**BCAL0181 (HIT domain-containing protein) in Burkholderia cenocepacia**

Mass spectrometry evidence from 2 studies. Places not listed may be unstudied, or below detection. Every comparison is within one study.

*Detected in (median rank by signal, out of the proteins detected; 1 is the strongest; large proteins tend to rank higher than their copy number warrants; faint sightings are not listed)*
• cultured cells; no. 1800 of 3200 (2 studies, 1400 to 2100)

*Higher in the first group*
• Burkholderia cenocepacia K56-2 whole cells grown in LB | OGC deletion vs wild type | 1.8× (n=5)

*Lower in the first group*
• Burkholderia cenocepacia K56-2 whole cells grown in LB | pglL deletion vs wild type | quantified only in Wild type (n=5)
• Burkholderia cenocepacia K56-2 whole cells grown in LB | pglL and OGC double deletion vs wild type | quantified only in Wild type (n=5)
• Burkholderia cenocepacia K56-2 cells | pglL deletion vs wild type | quantified only in Wild type (n=4)